## LOC100191894 (shikimate dehydrogenase (NADP(+))) in Zea mays

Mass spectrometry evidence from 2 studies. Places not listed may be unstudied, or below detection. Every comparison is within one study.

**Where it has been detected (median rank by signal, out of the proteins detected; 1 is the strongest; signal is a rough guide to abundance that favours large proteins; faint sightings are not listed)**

* leaf [rank 1000 of 1500 (1 study)]
* root [rank 1400 of 2200 (1 study)]

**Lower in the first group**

* leaves of popcorn maize seedlings of the osmotic-tolerant inbred line 1824-2; PEG osmotic stress vs control in tolerant line: 2.5× (n=3)